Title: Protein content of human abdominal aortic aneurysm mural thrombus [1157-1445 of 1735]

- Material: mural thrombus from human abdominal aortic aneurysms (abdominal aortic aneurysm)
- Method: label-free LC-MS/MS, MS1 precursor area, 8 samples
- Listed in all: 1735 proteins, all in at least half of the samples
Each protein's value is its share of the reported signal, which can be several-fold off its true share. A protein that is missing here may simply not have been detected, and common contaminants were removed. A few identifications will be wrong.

Ubiquitin-like modifier-activating enzyme ATG7 (ATG7) [O95352]: 1.1 ppm, detected in 6 of 8; Sodium/potassium-transporting ATPase subunit beta-3 (ATP1B3) [P54709]: 1.1 ppm, detected in 7 of 8; Small ribosomal subunit protein uS15 (RPS13) [P62277]: 1.1 ppm, detected in 7 of 8; Ras-related protein Rab-8A (RAB8A) [P61006]: 1.1 ppm, detected in 7 of 8; Plasma membrane ascorbate-dependent reductase CYBRD1 (CYBRD1) [Q53TN4]: 1.1 ppm, detected in 7 of 8; Methionine aminopeptidase 1 (METAP1) [P53582]: 1.1 ppm, detected in 5 of 8; Sterol carrier protein 2 (SCP2) [P22307]: 1.1 ppm, detected in 7 of 8; Vasorin (VASN) [Q6EMK4]: 1.1 ppm, detected in 6 of 8; Leucine-rich PPR motif-containing protein, mitochondrial (LRPPRC) [P42704]: 1.1 ppm, detected in 6 of 8; Aldo-keto reductase family 1 member C3 (AKR1C3) [P42330]: 1.1 ppm, detected in 5 of 8; 5'-3' exonuclease PLD3 (PLD3) [Q8IV08]: 1.1 ppm, detected in 5 of 8; Sorting nexin-5 (SNX5) [Q9Y5X3]: 1.1 ppm, detected in 7 of 8; Mannose-binding protein C (MBL2) [P11226]: 1.1 ppm, detected in 7 of 8; Serine/threonine-protein kinase PAK 2 (PAK2) [Q13177]: 1.1 ppm, detected in 6 of 8; Platelet-activating factor acetylhydrolase (PLA2G7) [Q13093]: 1.1 ppm, detected in 5 of 8; Glutathione S-transferase Mu 3 (GSTM3) [P21266]: 1.1 ppm, detected in 7 of 8; Ras-related protein Rab-35 (RAB35) [Q15286]: 1.1 ppm, detected in 7 of 8; HLA class II histocompatibility antigen, DRB1 beta chain (HLA-DRB1) [P01911]: 1.1 ppm, detected in 5 of 8; Bifunctional phosphoribosylaminoimidazole carboxylase/phosphoribosylaminoimidazole succinocarboxamide synthetase (PAICS) [P22234]: 1.1 ppm, detected in 5 of 8; Endophilin-B2 (SH3GLB2) [Q9NR46]: 1.1 ppm; Small ribosomal subunit protein uS10 (RPS20) [P60866]: 1.1 ppm.
PDZ and LIM domain protein 2 (PDLIM2) [Q96JY6]: 1.1 ppm; Phosphatidylinositol-binding clathrin assembly protein (PICALM) [Q13492]: 1.1 ppm, detected in 7 of 8; Small ribosomal subunit protein eS10 (RPS10) [P46783]: 1.1 ppm; Crk-like protein (CRKL) [P46109]: 1.1 ppm; Scavenger receptor cysteine-rich type 1 protein M130 (CD163) [Q86VB7]: 1.1 ppm, detected in 6 of 8; Heterogeneous nuclear ribonucleoprotein A3 (HNRNPA3) [P51991]: 1.1 ppm; Inter-alpha-trypsin inhibitor heavy chain H5 (ITIH5) [Q86UX2]: 1.1 ppm, detected in 4 of 8; Phosphoribosyl pyrophosphate synthase-associated protein 1 (PRPSAP1) [Q14558]: 1.1 ppm, detected in 6 of 8; ATP-dependent RNA helicase DDX1 (DDX1) [Q92499]: 1.1 ppm, detected in 6 of 8; Heterogeneous nuclear ribonucleoprotein U-like protein 2 (HNRNPUL2) [Q1KMD3]: 1.1 ppm; Sec1 family domain-containing protein 1 (SCFD1) [Q8WVM8]: 1.1 ppm, detected in 5 of 8; Sulfide:quinone oxidoreductase, mitochondrial (SQOR) [Q9Y6N5]: 1.1 ppm; Syntaxin-binding protein 2 (STXBP2) [Q15833]: 1.1 ppm, detected in 7 of 8; Tyrosine-protein kinase CSK (CSK) [P41240]: 1 ppm, detected in 5 of 8; NAD(P)H-hydrate epimerase (NAXE) [Q8NCW5]: 1 ppm, detected in 5 of 8; Adhesion G protein-coupled receptor E5 (ADGRE5) [P48960]: 1 ppm, detected in 7 of 8; Caveolae-associated protein 3 (CAVIN3) [Q969G5]: 1 ppm, detected in 6 of 8; Cullin-3 (CUL3) [Q13618]: 1 ppm; Small COPII coat GTPase SAR1A (SAR1A) [Q9NR31]: 1 ppm, detected in 7 of 8; Signal transducer and activator of transcription 1-alpha/beta (STAT1) [P42224]: 1 ppm; CD226 antigen (CD226) [Q15762]: 1 ppm, detected in 6 of 8.
Inosine triphosphate pyrophosphatase (ITPA) [Q9BY32]: 1 ppm, detected in 7 of 8; DnaJ homolog subfamily B member 4 (DNAJB4) [Q9UDY4]: 1 ppm, detected in 7 of 8; DDRGK domain-containing protein 1 (DDRGK1) [Q96HY6]: 1 ppm, detected in 5 of 8; Phosphatidylinositol transfer protein alpha isoform (PITPNA) [F5GWE5]: 1 ppm, detected in 5 of 8; Trifunctional purine biosynthetic protein adenosine-3 (GART) [P22102]: 1 ppm, detected in 5 of 8; Adenosine kinase (ADK) [P55263]: 1 ppm, detected in 7 of 8; LIM and senescent cell antigen-like-containing domain protein 2 (LIMS2) [Q7Z4I7]: 1 ppm, detected in 5 of 8; Small ribosomal subunit protein eS19 (RPS19) [P39019]: 1 ppm, detected in 7 of 8; Arylacetamide deacetylase-like 1 (NCEH1) [J3KN69]: 0.99 ppm, detected in 7 of 8; Guanine nucleotide-binding protein G(s) subunit alpha isoforms XLas (GNAS) [Q5JWF2]: 0.99 ppm, detected in 7 of 8; Stathmin (STMN1) [P16949]: 0.98 ppm, detected in 7 of 8; Transmembrane protein 43 (TMEM43) [Q9BTV4]: 0.98 ppm, detected in 6 of 8; Unconventional myosin-Id (MYO1D) [O94832]: 0.97 ppm; Pyridoxal phosphate homeostasis protein (PLPBP) [O94903]: 0.97 ppm, detected in 7 of 8; Integrin alpha-11 (ITGA11) [Q9UKX5]: 0.97 ppm, detected in 6 of 8; 26S proteasome regulatory subunit 4 (PSMC1) [P62191]: 0.97 ppm, detected in 7 of 8; Cytochrome c oxidase subunit NDUFA4 (NDUFA4) [O00483]: 0.96 ppm, detected in 7 of 8; Galactose mutarotase (GALM) [Q96C23]: 0.96 ppm, detected in 7 of 8; Protein SEC13 homolog (SEC13) [P55735]: 0.96 ppm; Plexin domain-containing protein 2 (PLXDC2) [Q6UX71]: 0.95 ppm, detected in 7 of 8; Choline transporter-like protein 2 (SLC44A2) [Q8IWA5]: 0.95 ppm, detected in 6 of 8.
Signal peptide peptidase (HM13) [Q8TCT9]: 0.95 ppm, detected in 5 of 8; Cation-dependent mannose-6-phosphate receptor (M6PR) [P20645]: 0.95 ppm, detected in 6 of 8; Phosphoribosyl pyrophosphate synthase-associated protein 2 (PRPSAP2) [O60256]: 0.95 ppm, detected in 7 of 8; Neuropilin-1 (NRP1) [O14786]: 0.95 ppm, detected in 5 of 8; Carboxypeptidase Q (CPQ) [Q9Y646]: 0.95 ppm, detected in 6 of 8; 26S proteasome regulatory subunit 8 (PSMC5) [P62195]: 0.94 ppm; Nuclear receptor-binding protein (NRBP1) [F8W6G1]: 0.94 ppm, detected in 6 of 8; cGMP-specific 3',5'-cyclic phosphodiesterase (PDE5A) [O76074]: 0.94 ppm, detected in 4 of 8; Serine protease HTRA1 (HTRA1) [Q92743]: 0.94 ppm, detected in 5 of 8; Laminin subunit beta-2 (LAMB2) [P55268]: 0.93 ppm, detected in 6 of 8; E3 ubiquitin-protein ligase TRIM47 (TRIM47) [Q96LD4]: 0.92 ppm, detected in 5 of 8; Membrane-associated progesterone receptor component 1 (PGRMC1) [O00264]: 0.92 ppm, detected in 7 of 8; WD repeat-containing protein 44 (WDR44) [Q5JSH3]: 0.92 ppm, detected in 4 of 8; Receptor-type tyrosine-protein phosphatase eta (PTPRJ) [Q12913]: 0.92 ppm, detected in 5 of 8; 26S proteasome regulatory subunit 6B (PSMC4) [P43686]: 0.92 ppm; Monoglyceride lipase (MGLL) [Q99685]: 0.92 ppm, detected in 6 of 8; Prefoldin subunit 3 (VBP1) [P61758]: 0.91 ppm, detected in 7 of 8; Succinate--CoA ligase [GDP-forming] subunit beta, mitochondrial (SUCLG2) [Q96I99]: 0.91 ppm, detected in 7 of 8; Eukaryotic translation initiation factor 2 subunit 1 (EIF2S1) [P05198]: 0.91 ppm, detected in 5 of 8; Dihydrolipoyllysine-residue succinyltransferase component of 2-oxoglutarate dehydrogenase complex, mitochondrial (DLST) [P36957]: 0.91 ppm, detected in 7 of 8; Protein phosphatase 1B (PPM1B) [O75688]: 0.91 ppm, detected in 5 of 8.
Glycogen debranching enzyme (AGL) [P35573]: 0.9 ppm, detected in 5 of 8; Mannosyl-oligosaccharide glucosidase (MOGS) [Q13724]: 0.9 ppm, detected in 6 of 8; Macrophage mannose receptor 1 (MRC1) [P22897]: 0.9 ppm; Long-chain-fatty-acid--CoA ligase 1 (ACSL1) [P33121]: 0.9 ppm, detected in 6 of 8; Pentatricopeptide repeat-containing protein 1, mitochondrial (ATP5J2-PTCD1) [G3V325]: 0.9 ppm, detected in 6 of 8; Nidogen-1 (NID1) [P14543]: 0.9 ppm, detected in 7 of 8; Serpin B9 (SERPINB9) [P50453]: 0.9 ppm, detected in 7 of 8; Early endosome antigen 1 (EEA1) [Q15075]: 0.9 ppm, detected in 7 of 8; Cadherin-1 (CDH1) [P12830]: 0.9 ppm, detected in 7 of 8; Eukaryotic initiation factor 4A-III (EIF4A3) [P38919]: 0.89 ppm, detected in 5 of 8; Eukaryotic translation initiation factor 4H (EIF4H) [Q15056]: 0.89 ppm, detected in 6 of 8; Glutamine amidotransferase-like class 1 domain-containing protein 3, mitochondrial (GATD3) [P0DPI2]: 0.89 ppm; Collagen alpha-1(XV) chain (COL15A1) [P39059]: 0.89 ppm, detected in 7 of 8; Aldehyde dehydrogenase X, mitochondrial (ALDH1B1) [P30837]: 0.88 ppm, detected in 7 of 8; Methylthioribose-1-phosphate isomerase (MRI1) [Q9BV20]: 0.88 ppm, detected in 6 of 8; 26S proteasome non-ATPase regulatory subunit 7 (PSMD7) [P51665]: 0.88 ppm; Endoglin (ENG) [P17813]: 0.88 ppm, detected in 7 of 8; Small ribosomal subunit protein eS25 (RPS25) [P62851]: 0.87 ppm, detected in 7 of 8; Nck-associated protein 1 (NCKAP1) [Q9Y2A7]: 0.86 ppm, detected in 7 of 8; Kinectin (KTN1) [Q86UP2]: 0.86 ppm, detected in 6 of 8; Guanine nucleotide-binding protein G(q) subunit alpha (GNAQ) [P50148]: 0.86 ppm, detected in 7 of 8.
Vesicle-associated membrane protein 8 (VAMP8) [Q9BV40]: 0.85 ppm; Mannosyl-oligosaccharide 1,2-alpha-mannosidase IA (MAN1A1) [P33908]: 0.85 ppm, detected in 7 of 8; DnaJ homolog subfamily A member 2 (DNAJA2) [O60884]: 0.84 ppm, detected in 7 of 8; Latent-transforming growth factor beta-binding protein 4 (LTBP4) [Q8N2S1]: 0.84 ppm, detected in 5 of 8; Vacuolar protein sorting-associated protein 26A (VPS26A) [O75436]: 0.83 ppm, detected in 7 of 8; Nephronectin (NPNT) [D6RH31]: 0.82 ppm, detected in 6 of 8; Phospholipid hydroperoxide glutathione peroxidase GPX4 (GPX4) [P36969]: 0.82 ppm, detected in 7 of 8; Probable ATP-dependent RNA helicase DDX5 (DDX5) [J3KTA4]: 0.82 ppm, detected in 6 of 8; DNA damage-binding protein 1 (DDB1) [Q16531]: 0.82 ppm; Serine/threonine-protein phosphatase PP1-beta catalytic subunit (PPP1CB) [P62140]: 0.81 ppm; Epidermal growth factor receptor substrate 15-like 1 (EPS15L1) [Q9UBC2]: 0.81 ppm; Glucosamine-6-phosphate deaminase 1 (GNPDA1) [P46926]: 0.81 ppm, detected in 6 of 8; Isochorismatase domain-containing protein 1 (ISOC1) [Q96CN7]: 0.81 ppm, detected in 5 of 8; Plasma membrane calcium-transporting ATPase 4 (ATP2B4) [P23634]: 0.81 ppm, detected in 7 of 8; Protein FAM3C (FAM3C) [Q92520]: 0.8 ppm, detected in 7 of 8; LEM domain-containing protein 2 (LEMD2) [Q8NC56]: 0.8 ppm, detected in 6 of 8; Gamma-glutamyl hydrolase (GGH) [Q92820]: 0.8 ppm, detected in 7 of 8; Leucine--tRNA ligase, cytoplasmic (LARS1) [Q9P2J5]: 0.8 ppm, detected in 7 of 8; Adipogenesis regulatory factor (ADIRF) [Q15847]: 0.79 ppm, detected in 6 of 8; Thioredoxin domain-containing protein 12 (TXNDC12) [O95881]: 0.79 ppm, detected in 5 of 8; Cytokine receptor-like factor 3 (CRLF3) [Q8IUI8]: 0.79 ppm.
Filamin-binding LIM protein 1 (FBLIM1) [Q8WUP2]: 0.79 ppm; Cullin-2 (CUL2) [Q13617]: 0.79 ppm, detected in 6 of 8; Adenosine 5'-monophosphoramidase HINT2 (HINT2) [Q9BX68]: 0.79 ppm, detected in 4 of 8; CTP synthase 1 (CTPS1) [P17812]: 0.79 ppm, detected in 7 of 8; Tubulointerstitial nephritis antigen-like (TINAGL1) [Q9GZM7]: 0.79 ppm, detected in 4 of 8; Serine--tRNA ligase, cytoplasmic (SARS) [Q5T5C7]: 0.79 ppm; Fructose-1,6-bisphosphatase 1 (FBP1) [P09467]: 0.78 ppm, detected in 6 of 8; D-3-phosphoglycerate dehydrogenase (PHGDH) [O43175]: 0.78 ppm, detected in 7 of 8; Succinate--CoA ligase [ADP/GDP-forming] subunit alpha, mitochondrial (SUCLG1) [P53597]: 0.78 ppm, detected in 5 of 8; Histone H2A type 2-B (H2AC21) [Q8IUE6]: 0.78 ppm, detected in 7 of 8; Cysteine--tRNA ligase, cytoplasmic (CARS1) [P49589]: 0.77 ppm, detected in 7 of 8; GDH/6PGL endoplasmic bifunctional protein (H6PD) [O95479]: 0.77 ppm, detected in 5 of 8; Fibulin-2 (FBLN2) [P98095]: 0.77 ppm, detected in 6 of 8; Procathepsin L (CTSL) [P07711]: 0.77 ppm, detected in 6 of 8; Prefoldin subunit 1 (PFDN1) [O60925]: 0.76 ppm, detected in 5 of 8; Mitochondrial fission 1 protein (FIS1) [Q9Y3D6]: 0.76 ppm; Unconventional myosin-Ie (MYO1E) [Q12965]: 0.76 ppm, detected in 6 of 8; Farnesyl pyrophosphate synthase (FDPS) [P14324]: 0.76 ppm; Glutaminase kidney isoform, mitochondrial (GLS) [O94925]: 0.76 ppm, detected in 6 of 8; Heterogeneous nuclear ribonucleoprotein H3 (HNRNPH3) [P31942]: 0.76 ppm; Prostacyclin synthase (PTGIS) [Q16647]: 0.76 ppm, detected in 6 of 8.
Calcyclin-binding protein (CACYBP) [Q9HB71]: 0.75 ppm, detected in 6 of 8; COP9 signalosome complex subunit 6 (COPS6) [Q7L5N1]: 0.75 ppm, detected in 7 of 8; Protein transport protein Sec23A (SEC23A) [Q15436]: 0.75 ppm, detected in 6 of 8; Protein NDRG1 (NDRG1) [Q92597]: 0.75 ppm, detected in 7 of 8; Out at first protein homolog (OAF) [Q86UD1]: 0.74 ppm, detected in 6 of 8; Gamma-synuclein (SNCG) [O76070]: 0.74 ppm, detected in 6 of 8; Non-histone chromosomal protein HMG-14 (HMGN1) [A6NEL0]: 0.74 ppm, detected in 7 of 8; Band 4.1-like protein 2 (EPB41L2) [E9PHY5]: 0.74 ppm, detected in 7 of 8; Succinyl-CoA:3-ketoacid coenzyme A transferase 1, mitochondrial (OXCT1) [P55809]: 0.74 ppm, detected in 7 of 8; Tripeptidyl-peptidase 2 (TPP2) [Q5VZU9]: 0.74 ppm, detected in 6 of 8; Exportin-7 (XPO7) [E9PEN8]: 0.74 ppm; 3'(2'),5'-bisphosphate nucleotidase 1 (BPNT1) [O95861]: 0.74 ppm, detected in 5 of 8; Aspartyl aminopeptidase (DNPEP) [E7ETB3]: 0.74 ppm, detected in 7 of 8; Guanylate-binding protein 2 (GBP2) [P32456]: 0.74 ppm; Charged multivesicular body protein 6 (CHMP6) [I3L4A1]: 0.73 ppm, detected in 4 of 8; Heat shock protein 105 kDa (HSPH1) [Q92598]: 0.73 ppm, detected in 6 of 8; Leucine-rich repeat flightless-interacting protein 1 (LRRFIP1) [Q32MZ4]: 0.73 ppm, detected in 7 of 8; Nicastrin (NCSTN) [Q92542]: 0.72 ppm; E3 UFM1-protein ligase 1 (UFL1) [O94874]: 0.72 ppm, detected in 6 of 8; Nucleobindin-2 (NUCB2) [P80303]: 0.72 ppm; Hippocalcin-like protein 1 (HPCAL1) [P37235]: 0.72 ppm, detected in 6 of 8.
Coatomer subunit beta' (COPB2) [P35606]: 0.72 ppm, detected in 7 of 8; DNA repair nuclease/redox regulator APEX1 (APEX1) [P27695]: 0.72 ppm, detected in 6 of 8; Guanine nucleotide-binding protein G(i) subunit alpha-3 (GNAI3) [P08754]: 0.72 ppm, detected in 7 of 8; Small ribosomal subunit protein eS1 (RPS3A) [P61247]: 0.72 ppm; Acylphosphatase (ACYP1) [G3V2U7]: 0.71 ppm, detected in 5 of 8; Golgi-associated plant pathogenesis-related protein 1 (GLIPR2) [Q9H4G4]: 0.71 ppm, detected in 5 of 8; Coagulation factor VII (F7) [P08709]: 0.71 ppm, detected in 5 of 8; ADP-sugar pyrophosphatase (NUDT5) [A6NFX8]: 0.7 ppm, detected in 7 of 8; Exportin-1 (XPO1) [O14980]: 0.7 ppm, detected in 6 of 8; Protein FAM114A2 (FAM114A2) [Q9NRY5]: 0.7 ppm, detected in 5 of 8; Eukaryotic peptide chain release factor GTP-binding subunit ERF3A (GSPT1) [P15170]: 0.7 ppm, detected in 5 of 8; Large ribosomal subunit protein uL11 (RPL12) [P30050]: 0.69 ppm, detected in 6 of 8; Exportin-2 (CSE1L) [P55060]: 0.69 ppm, detected in 7 of 8; Eukaryotic translation initiation factor 5 (EIF5) [P55010]: 0.69 ppm, detected in 4 of 8; Thioredoxin-related transmembrane protein 4 (TMX4) [Q9H1E5]: 0.69 ppm, detected in 6 of 8; Stalled ribosome sensor GCN1 (GCN1) [Q92616]: 0.69 ppm, detected in 5 of 8; Dihydrolipoyllysine-residue acetyltransferase component of pyruvate dehydrogenase complex, mitochondrial (DLAT) [P10515]: 0.69 ppm, detected in 6 of 8; Left-right determination factor 2 (LEFTY2) [O00292]: 0.69 ppm, detected in 7 of 8; Large ribosomal subunit protein uL3 (RPL3) [P39023]: 0.69 ppm, detected in 6 of 8; Guanidinoacetate N-methyltransferase (GAMT) [Q14353]: 0.69 ppm, detected in 6 of 8; Single-stranded DNA-binding protein, mitochondrial (SSBP1) [Q04837]: 0.69 ppm.
Small ribosomal subunit protein eS4, X isoform (RPS4X) [P62701]: 0.68 ppm; IgG receptor FcRn large subunit p51 (FCGRT) [P55899]: 0.68 ppm, detected in 6 of 8; Ornithine aminotransferase, mitochondrial (OAT) [P04181]: 0.68 ppm, detected in 6 of 8; TOM1-like protein 2 (TOM1L2) [Q6ZVM7]: 0.68 ppm, detected in 6 of 8; Protein SET (SET) [Q01105]: 0.67 ppm, detected in 7 of 8; Spermine synthase (SMS) [P52788]: 0.67 ppm; FYVE and coiled-coil domain-containing protein 1 (FYCO1) [Q9BQS8]: 0.67 ppm, detected in 4 of 8; ADP-ribosylation factor 5 (ARF5) [P84085]: 0.67 ppm; Glutathione S-transferase Mu 5 (GSTM5) [P46439]: 0.66 ppm, detected in 5 of 8; Galectin-7 (LGALS7) [P47929]: 0.66 ppm, detected in 5 of 8; Eukaryotic translation initiation factor 3 subunit I (EIF3I) [Q13347]: 0.66 ppm, detected in 4 of 8; Peflin (PEF1) [Q9UBV8]: 0.66 ppm, detected in 6 of 8; NIF3-like protein 1 (NIF3L1) [Q9GZT8]: 0.66 ppm; Nicotinamide N-methyltransferase (NNMT) [P40261]: 0.66 ppm, detected in 5 of 8; Integral membrane protein 2B (ITM2B) [Q9Y287]: 0.66 ppm, detected in 7 of 8; Microtubule-associated protein 1S (MAP1S) [Q66K74]: 0.65 ppm, detected in 6 of 8; Synaptogyrin-2 (SYNGR2) [O43760]: 0.65 ppm, detected in 7 of 8; EMILIN-1 (EMILIN1) [Q9Y6C2]: 0.65 ppm, detected in 6 of 8; Kinesin-like protein KIF2A (KIF2A) [O00139]: 0.65 ppm, detected in 7 of 8; Tubulin beta-4A chain (TUBB4A) [P04350]: 0.65 ppm, detected in 7 of 8; Sushi domain-containing protein 5 (SUSD5) [O60279]: 0.65 ppm, detected in 7 of 8.
N-acetylneuraminate lyase (NPL) [Q9BXD5]: 0.65 ppm, detected in 5 of 8; Ribosyldihydronicotinamide dehydrogenase [quinone] (NQO2) [P16083]: 0.65 ppm, detected in 7 of 8; PALM2-AKAP2 fusion protein (PALM2AKAP2) [Q9Y2D5]: 0.64 ppm, detected in 7 of 8; Protein Niban 2 (NIBAN2) [Q96TA1]: 0.64 ppm, detected in 7 of 8; BH3-interacting domain death agonist (BID) [P55957]: 0.64 ppm, detected in 7 of 8; Endophilin-B1 (SH3GLB1) [Q9Y371]: 0.64 ppm, detected in 7 of 8; Chromobox protein homolog 3 (CBX3) [Q13185]: 0.63 ppm; Programmed cell death protein 4 (PDCD4) [Q53EL6]: 0.63 ppm, detected in 7 of 8; SUMO-activating enzyme subunit 2 (UBA2) [Q9UBT2]: 0.63 ppm, detected in 6 of 8; Mannose-6-phosphate isomerase (MPI) [P34949]: 0.63 ppm, detected in 5 of 8; Nuclear protein localization protein 4 homolog (NPLOC4) [Q8TAT6]: 0.63 ppm, detected in 6 of 8; Small ribosomal subunit protein uS5 (RPS2) [P15880]: 0.63 ppm, detected in 4 of 8; RNA 3'-terminal phosphate cyclase (RTCA) [O00442]: 0.63 ppm, detected in 6 of 8; Periaxin (PRX) [Q9BXM0]: 0.63 ppm, detected in 7 of 8; Large ribosomal subunit protein uL5 (RPL11) [P62913]: 0.63 ppm, detected in 7 of 8; Large ribosomal subunit protein eL6 (RPL6) [Q02878]: 0.62 ppm, detected in 7 of 8; Acyl-protein thioesterase 1 (LYPLA1) [O75608]: 0.62 ppm, detected in 7 of 8; Synaptobrevin homolog YKT6 (YKT6) [O15498]: 0.62 ppm; BRO1 domain-containing protein BROX (BROX) [Q5VW32]: 0.62 ppm; Protein SGT1 homolog (SUGT1) [Q9Y2Z0]: 0.62 ppm, detected in 6 of 8; NADH-cytochrome b5 reductase 1 (CYB5R1) [Q9UHQ9]: 0.61 ppm, detected in 6 of 8.
Plexin-B2 (PLXNB2) [O15031]: 0.61 ppm, detected in 6 of 8; Ras-related protein Rap-1A (RAP1A) [P62834]: 0.61 ppm, detected in 4 of 8; Small ribosomal subunit protein eS8 (RPS8) [P62241]: 0.61 ppm, detected in 7 of 8; 26S proteasome non-ATPase regulatory subunit 5 (PSMD5) [Q16401]: 0.61 ppm, detected in 6 of 8; Procollagen galactosyltransferase 1 (COLGALT1) [Q8NBJ5]: 0.61 ppm, detected in 4 of 8; Beta-hexosaminidase (HEXA) [H3BP20]: 0.61 ppm, detected in 6 of 8; Large ribosomal subunit protein uL30 (RPL7) [P18124]: 0.61 ppm; Eukaryotic translation initiation factor 3 subunit J (EIF3J) [O75822]: 0.6 ppm, detected in 7 of 8; Protein prune homolog 2 (PRUNE2) [Q8WUY3]: 0.6 ppm, detected in 4 of 8; Protein NipSnap homolog 3A (NIPSNAP3A) [Q9UFN0]: 0.6 ppm, detected in 5 of 8; Glutathione S-transferase theta-2 (GSTT2) [P0CG29]: 0.6 ppm, detected in 4 of 8; Guanine nucleotide-binding protein subunit alpha-13 (GNA13) [Q14344]: 0.6 ppm; ADP-ribosylation factor 6 (ARF6) [P62330]: 0.6 ppm, detected in 7 of 8; Ependymin related protein 1 (Zebrafish), isoform CRA_b (UCC1) [A4D1W8]: 0.59 ppm, detected in 5 of 8; Glycine--tRNA ligase (GARS1) [P41250]: 0.59 ppm; V-type proton ATPase subunit F (ATP6V1F) [Q16864]: 0.59 ppm, detected in 7 of 8; Hematopoietic progenitor cell antigen CD34 (CD34) [P28906]: 0.59 ppm, detected in 6 of 8; Rab11 family-interacting protein 5 (RAB11FIP5) [Q9BXF6]: 0.59 ppm, detected in 5 of 8; Latent-transforming growth factor beta-binding protein 1 (LTBP1) [Q14766]: 0.59 ppm, detected in 7 of 8; Succinate dehydrogenase [ubiquinone] flavoprotein subunit, mitochondrial (SDHA) [P31040]: 0.58 ppm, detected in 6 of 8; TIP41-like protein (TIPRL) [O75663]: 0.58 ppm.
Methionine--tRNA ligase, cytoplasmic (MARS1) [P56192]: 0.58 ppm, detected in 4 of 8; Myc box-dependent-interacting protein 1 (BIN1) [O00499]: 0.58 ppm, detected in 6 of 8; Ubiquitin-like modifier-activating enzyme 6 (UBA6) [A0AVT1]: 0.58 ppm, detected in 4 of 8; Large ribosomal subunit protein uL1 (RPL10A) [P62906]: 0.58 ppm; Asporin (ASPN) [Q9BXN1]: 0.57 ppm, detected in 6 of 8; Omega-amidase NIT2 (NIT2) [Q9NQR4]: 0.57 ppm, detected in 5 of 8; Small ribosomal subunit protein eS7 (RPS7) [P62081]: 0.57 ppm, detected in 7 of 8; Glycerol-3-phosphate dehydrogenase, mitochondrial (GPD2) [P43304]: 0.57 ppm, detected in 5 of 8; NEDD8-conjugating enzyme Ubc12 (UBE2M) [P61081]: 0.56 ppm, detected in 7 of 8; Mannose-1-phosphate guanylyltransferase regulatory subunit alpha (GMPPA) [Q96IJ6]: 0.56 ppm, detected in 7 of 8; Peptidyl-prolyl cis-trans isomerase FKBP7 (FKBP7) [Q9Y680]: 0.56 ppm, detected in 6 of 8; Small ribosomal subunit protein uS3 (RPS3) [P23396]: 0.56 ppm, detected in 7 of 8; Neural cell adhesion molecule 1 (NCAM1) [S4R389]: 0.56 ppm, detected in 7 of 8; NADH dehydrogenase [ubiquinone] iron-sulfur protein 2, mitochondrial (NDUFS2) [O75306]: 0.56 ppm, detected in 5 of 8; Collagen alpha-1(III) chain (COL3A1) [P02461]: 0.56 ppm, detected in 6 of 8; Phosphatidylinositol-3-phosphatase SAC1 (SACM1L) [Q9NTJ5]: 0.55 ppm, detected in 7 of 8; Tyrosine-protein phosphatase non-receptor type substrate 1 (SIRPA) [P78324]: 0.55 ppm, detected in 7 of 8; Septin 10, isoform CRA_c (SEPT10) [B5ME97]: 0.55 ppm, detected in 6 of 8; Ras-related protein Rab-34, isoform NARR (RAB34) [J3KQW8]: 0.55 ppm; Phosphopantothenate--cysteine ligase (PPCS) [Q9HAB8]: 0.55 ppm; Myosin phosphatase Rho-interacting protein (MPRIP) [Q6WCQ1]: 0.54 ppm, detected in 6 of 8.
Tumor susceptibility gene 101 protein (TSG101) [Q99816]: 0.54 ppm, detected in 6 of 8; Histone H1.10 (H1-10) [Q92522]: 0.54 ppm, detected in 7 of 8; 3-hydroxyisobutyrate dehydrogenase, mitochondrial (HIBADH) [P31937]: 0.54 ppm, detected in 4 of 8; Tubulin alpha-1C chain (TUBA1C) [F5H5D3]: 0.54 ppm, detected in 5 of 8; Nuclear migration protein nudC (NUDC) [Q9Y266]: 0.54 ppm, detected in 7 of 8; Junctional adhesion molecule C (JAM3) [Q9BX67]: 0.53 ppm, detected in 7 of 8; Acyl-coenzyme A thioesterase 13 (ACOT13) [Q9NPJ3]: 0.53 ppm, detected in 7 of 8; WW domain-binding protein 2 (WBP2) [Q969T9]: 0.53 ppm, detected in 5 of 8; DNA-dependent protein kinase catalytic subunit (PRKDC) [P78527]: 0.53 ppm; Signal peptidase complex subunit 3 (SPCS3) [P61009]: 0.53 ppm, detected in 6 of 8; Peptidyl-prolyl cis-trans isomerase FKBP3 (FKBP3) [Q00688]: 0.53 ppm, detected in 6 of 8; Uncharacterized protein (H7BZT4): 0.53 ppm; Transmembrane protein 205 (TMEM205) [Q6UW68]: 0.52 ppm, detected in 5 of 8; Syndecan binding protein (Syntenin), isoform CRA_a (SDCBP) [G5EA09]: 0.52 ppm, detected in 5 of 8; Deaminated glutathione amidase (NIT1) [Q86X76]: 0.52 ppm, detected in 7 of 8; V-type proton ATPase subunit H (ATP6V1H) [Q9UI12]: 0.52 ppm, detected in 6 of 8.